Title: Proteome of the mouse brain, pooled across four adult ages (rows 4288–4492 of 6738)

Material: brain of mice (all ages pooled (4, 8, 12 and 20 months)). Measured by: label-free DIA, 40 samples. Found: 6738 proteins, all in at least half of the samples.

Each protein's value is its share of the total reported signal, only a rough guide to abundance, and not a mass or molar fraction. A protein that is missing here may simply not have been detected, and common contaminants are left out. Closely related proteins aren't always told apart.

symbol	protein_name	share (ppm)	found_in
Coro6	Coronin-6	11	40/40
Parl	Presenilin-associated rhomboid-like protein, mitochondrial	11	40/40
Nup160	Nuclear pore complex protein Nup160	11	40/40
Ighg2c	Immunoglobulin heavy constant gamma 2C	11	40/40
S1pr5	Sphingosine 1-phosphate receptor 5	11	40/40
Mast3	Microtubule-associated serine/threonine-protein kinase 3	11	40/40
Cep76	Centrosomal protein of 76 kDa	11	37/40
Cacna1i	Voltage-dependent T-type calcium channel subunit alpha	11	40/40
Alg10b	Dol-P-Glc:Glc(2)Man(9)GlcNAc(2)-PP-Dol alpha-1,2-glucosyltransferase	11	40/40
Mterf2	Transcription termination factor 2, mitochondrial	11	40/40
Higd1a	HIG1 domain family member 1A, mitochondrial	11	39/40
Mrpl1	Large ribosomal subunit protein uL1m	11	40/40
Snx16	Sorting nexin-16	11	40/40
Rabepk	Rab9 effector protein with kelch motifs	11	40/40
Sec63	Translocation protein SEC63 homolog	11	40/40
Snf8	Vacuolar-sorting protein SNF8	11	40/40
Ago3	Protein argonaute-3	11	38/40
Ylpm1	YLP motif-containing protein 1	11	40/40
Rftn1	Raftlin	11	40/40
Rcor1	REST corepressor 1	11	40/40
Serpina3k	Serine protease inhibitor A3K	11	40/40
Plppr3	Phospholipid phosphatase-related protein type 3	11	40/40
Mef2d	Myocyte-specific enhancer factor 2D	11	39/40
Gtf2a1	Transcription initiation factor IIA subunit 1	11	38/40
Rabgap1l	Rab GTPase-activating protein 1-like	11	40/40
Elmod2	ELMO domain-containing protein 2	11	40/40
Ccdc43	Coiled-coil domain-containing protein 43	11	40/40
Ubxn7	UBX domain-containing protein 7	11	40/40
Nudcd1	NudC domain-containing protein 1	11	40/40
Nanp	N-acylneuraminate-9-phosphatase	11	40/40
Acad10	Acyl-CoA dehydrogenase family member 10	11	40/40
Slc7a1	High affinity cationic amino acid transporter 1	11	40/40
Stox2	Storkhead-box protein 2	11	40/40
Gpt2	Alanine aminotransferase 2	11	40/40
P2rx7	P2X purinoceptor 7	11	40/40
Umps	Uridine 5'-monophosphate synthase	11	40/40
Tyro3	Tyrosine-protein kinase receptor TYRO3	11	40/40
Dnajc16	DnaJ homolog subfamily C member 16	11	40/40
Dcaf8	DDB1- and CUL4-associated factor 8	11	40/40
Snx15	Sorting nexin-15	11	40/40
Pum1	Pumilio homolog 1	11	40/40
Asic1	Acid-sensing ion channel 1	11	40/40
Aamp	Angio-associated migratory protein	11	40/40
Klhl9	Kelch-like protein 9	11	39/40
Znrd2	Protein ZNRD2	11	40/40
Zc3hc1	Zinc finger C3HC-type protein 1	11	40/40
Napepld	N-acyl-phosphatidylethanolamine-hydrolyzing phospholipase D	11	40/40
Fbxw11	F-box/WD repeat-containing protein 11	11	40/40
Bcar1	Breast cancer anti-estrogen resistance protein 1	11	40/40
Osbpl10	Oxysterol-binding protein-related protein 10	11	40/40
Slc25a44	Solute carrier family 25 member 44	11	40/40
Gorasp1	Golgi reassembly-stacking protein 1	11	40/40
Slc6a4	Sodium-dependent serotonin transporter	11	40/40
Tex2	Testis-expressed protein 2	11	40/40
Wac	WW domain-containing adapter protein with coiled-coil	11	38/40
H13	Histocompatibility 13	11	40/40
Lrrc4	Leucine-rich repeat-containing protein 4	11	40/40
Golph3	Golgi phosphoprotein 3	11	40/40
Kti12	Protein KTI12 homolog	11	39/40
Ddrgk1	DDRGK domain-containing protein 1	11	40/40
Fam107b	Protein FAM107B	11	32/40
Abtb3	Ankyrin repeat- and BTB/POZ domain-containing protein 3	11	40/40
Mpv17	Mitochondrial inner membrane protein Mpv17	11	40/40
Pnn	Pinin	11	40/40
Mtres1	Mitochondrial transcription rescue factor 1	11	40/40
Cpne9	Copine-9	11	40/40
Grm8	Metabotropic glutamate receptor 8	11	40/40
Ddx39a	ATP-dependent RNA helicase DDX39A	11	40/40
Sec11a	Signal peptidase complex catalytic subunit SEC11A	11	40/40
Adgrg1	Adhesion G-protein coupled receptor G1	11	40/40
Lrrtm4	Leucine-rich repeat transmembrane neuronal protein 4	11	40/40
Emc10	ER membrane protein complex subunit 10	11	40/40
Ogfod1	Prolyl 3-hydroxylase OGFOD1	11	40/40
Adar	Double-stranded RNA-specific adenosine deaminase	11	40/40
Nhp2	H/ACA ribonucleoprotein complex subunit 2	11	40/40
Stmn4	Stathmin-4	11	39/40
Nav1	Neuron navigator 1	11	40/40
Thnsl2	Threonine synthase-like 2	11	40/40
Unc13c	Protein unc-13 homolog C	11	40/40
Bag2	BAG family molecular chaperone regulator 2	11	40/40
Rps6kb1	Ribosomal protein S6 kinase beta-1	11	40/40
Tsr1	Pre-rRNA-processing protein TSR1 homolog	11	40/40
Smim12	Small integral membrane protein 12	11	40/40
Mrpl3	Large ribosomal subunit protein uL3m	11	40/40
Mrps28	Small ribosomal subunit protein bS1m	11	40/40
Tars2	Threonine--tRNA ligase, mitochondrial	11	40/40
Wdr59	GATOR2 complex protein WDR59	11	40/40
Rtn4rl2	Reticulon-4 receptor-like 2	11	40/40
Sec61a2	Protein transport protein Sec61 subunit alpha isoform 2	11	40/40
Cuedc2	CUE domain-containing protein 2	10	40/40
Tbrg4	FAST kinase domain-containing protein 4	10	40/40
Mars2	Methionine--tRNA ligase, mitochondrial	10	40/40
Abcf3	ATP-binding cassette sub-family F member 3	10	40/40
Triap1	TP53-regulated inhibitor of apoptosis 1	10	40/40
Tpd52l1	Tumor protein D53	10	40/40
Hdhd5	Haloacid dehalogenase-like hydrolase domain-containing 5	10	40/40
Slc35a4	Probable UDP-sugar transporter protein SLC35A4	10	40/40
Gprasp1	G-protein coupled receptor-associated sorting protein 1	10	40/40
Rcn1	Reticulocalbin-1	10	40/40
Plscr3	Phospholipid scramblase 3	10	40/40
Nptxr	Neuronal pentraxin receptor	10	40/40
B3glct	Beta-1,3-glucosyltransferase	10	40/40
Dner	Delta and Notch-like epidermal growth factor-related receptor	10	40/40
Commd1	COMM domain-containing protein 1	10	40/40
Rfx3	Transcription factor RFX3	10	39/40
Nudt17	m7GpppN-mRNA hydrolase NUDT17	10	40/40
Ppp1r16a	Protein phosphatase 1 regulatory subunit 16A	10	40/40
Elfn1	Protein ELFN1	10	40/40
Ppcdc	Phosphopantothenoylcysteine decarboxylase	10	40/40
Fen1	Flap endonuclease 1	10	40/40
Mdga2	MAM domain-containing glycosylphosphatidylinositol anchor protein 2	10	40/40
Pxk	PX domain-containing protein kinase-like protein	10	40/40
Frmd8	FERM domain-containing protein 8	10	40/40
Ptprj	Receptor-type tyrosine-protein phosphatase eta	10	40/40
Phyhd1	Phytanoyl-CoA dioxygenase domain-containing protein 1	10	40/40
Slc7a2	Cationic amino acid transporter 2	10	40/40
Usp32	Ubiquitin carboxyl-terminal hydrolase 32	10	40/40
Mycbp2	E3 ubiquitin-protein ligase MYCBP2	10	40/40
Ppp1r3f	Protein phosphatase 1 regulatory subunit 3F	10	40/40
Bzw2	eIF5-mimic protein 1	10	40/40
Fermt3	Fermitin family homolog 3	10	40/40
Mrps15	Small ribosomal subunit protein uS15m	10	40/40
Bltp3b	Bridge-like lipid transfer protein family member 3B	10	40/40
Cpeb2	Cytoplasmic polyadenylation element-binding protein 2	10	40/40
Golga2	Golgin subfamily A member 2	10	40/40
Ppm1l	Protein phosphatase 1L	10	40/40
Lpcat1	Lysophosphatidylcholine acyltransferase 1	10	40/40
Atp1a4	Sodium/potassium-transporting ATPase subunit alpha-4	10	38/40
Cspg4	Chondroitin sulfate proteoglycan 4	10	40/40
Map4k4	Mitogen-activated protein kinase kinase kinase kinase 4	10	40/40
Dock5	Dedicator of cytokinesis protein 5	10	40/40
Vamp3	Vesicle-associated membrane protein 3	10	40/40
Rit2	GTP-binding protein Rit2	10	40/40
Zzef1	Zinc finger ZZ-type and EF-hand domain-containing protein 1	10	40/40
Rmnd5a	E3 ubiquitin-protein ligase RMND5A	10	40/40
1500009L16Rik	RIKEN cDNA 1500009L16 gene	10	40/40
Ces1c	Carboxylesterase 1C	10	38/40
Crot	Peroxisomal carnitine O-octanoyltransferase	10	40/40
Commd10	COMM domain-containing protein 10	10	40/40
Fam91a1	Protein FAM91A1	10	40/40
Arfgap3	ADP-ribosylation factor GTPase-activating protein 3	10	40/40
Kcnj6	G protein-activated inward rectifier potassium channel 2	10	40/40
Git2	ARF GTPase-activating protein GIT2	10	40/40
Usp11	Ubiquitin carboxyl-terminal hydrolase 11	10	40/40
Snrk	SNF-related serine/threonine-protein kinase	10	40/40
Sec24a	Protein transport protein Sec24A	10	40/40
Gng8	Guanine nucleotide-binding protein G(I)/G(S)/G(O) subunit gamma-8	10	37/40
Gosr2	Golgi SNAP receptor complex member 2	10	40/40
Neto2	Neuropilin and tolloid-like protein 2	10	40/40
Elp6	Elongator complex protein 6	10	40/40
Castor2	Cytosolic arginine sensor for mTORC1 subunit 2	10	40/40
Iqcb1	IQ calmodulin-binding motif-containing protein 1	10	40/40
5031439G07Rik	RIKEN cDNA 5031439G07 gene	10	40/40
Gopc	Golgi-associated PDZ and coiled-coil motif-containing protein	10	40/40
Cpq	Carboxypeptidase Q	10	40/40
Pik3r1	Phosphatidylinositol 3-kinase regulatory subunit alpha	10	40/40
Erbin	Erbin	10	40/40
Sltm	SAFB-like transcription modulator	10	40/40
Kptn	KICSTOR complex protein kaptin	10	40/40
Mta3	Metastasis-associated protein MTA3	10	40/40
Elp5	Elongator complex protein 5	10	40/40
Nptx2	Neuronal pentraxin-2	10	40/40
Wars2	Tryptophan--tRNA ligase, mitochondrial	10	40/40
Tmsb15b1	Thymosin beta	10	39/40
Slc12a6	Solute carrier family 12 member 6	10	40/40
Ncbp2	Nuclear cap-binding protein subunit 2	10	40/40
Ntng2	Netrin-G2	10	40/40
Rpa3	Replication protein A 14 kDa subunit	10	40/40
Msi1	RNA-binding protein Musashi homolog 1	10	40/40
Stk25	Serine/threonine-protein kinase 25	10	40/40
Golt1b	Vesicle transport protein GOT1B	10	40/40
Ipo11	Importin-11	10	40/40
Trappc14	Trafficking protein particle complex subunit 14	10	40/40
Polr2c	DNA-directed RNA polymerase II subunit RPB3	10	40/40
Ctcf	Transcriptional repressor CTCF	10	40/40
Nlrx1	NLR family member X1	10	40/40
Arf2	ADP-ribosylation factor 2	10	40/40
Tbc1d9b	TBC1 domain family member 9B	10	40/40
Snn	Stannin	10	40/40
Jph3	Junctophilin-3	10	40/40
Smap	Small acidic protein	9.9	40/40
Mia2	Melanoma inhibitory activity protein 2	9.9	40/40
Smpd2	Sphingomyelin phosphodiesterase 2	9.9	40/40
Bag4	BAG family molecular chaperone regulator 4	9.9	40/40
Nup214	Nuclear pore complex protein Nup214	9.9	40/40
Cracd	Capping protein-inhibiting regulator of actin dynamics	9.9	40/40
Lurap1	Leucine rich adaptor protein 1	9.9	40/40
Baiap3	BAI1-associated protein 3	9.9	40/40
Tspan14	Tetraspanin-14	9.9	40/40
Nherf2	Na(+)/H(+) exchange regulatory cofactor NHE-RF2	9.9	40/40
Adhfe1	Hydroxyacid-oxoacid transhydrogenase, mitochondrial	9.9	40/40
Mrps11	Small ribosomal subunit protein uS11m	9.9	40/40
Mturn	Maturin	9.9	40/40
Gprasp2	G-protein coupled receptor-associated sorting protein 2	9.9	40/40
Sacs	Sacsin	9.8	40/40
Tub	Tubby protein	9.8	40/40
Jpt2	Jupiter microtubule associated homolog 2	9.8	37/40
Tex264	Testis-expressed protein 264 homolog	9.8	40/40
Qrich1	Transcriptional regulator QRICH1	9.8	40/40
Elp4	Elongator complex protein 4	9.8	40/40
Engase	Cytosolic endo-beta-N-acetylglucosaminidase	9.8	39/40
Arpc1b	Actin-related protein 2/3 complex subunit 1B	9.8	40/40
Rims4	Regulating synaptic membrane exocytosis protein 4	9.8	40/40
Ano8	Anoctamin-8	9.8	40/40
Baz1b	Tyrosine-protein kinase BAZ1B	9.8	40/40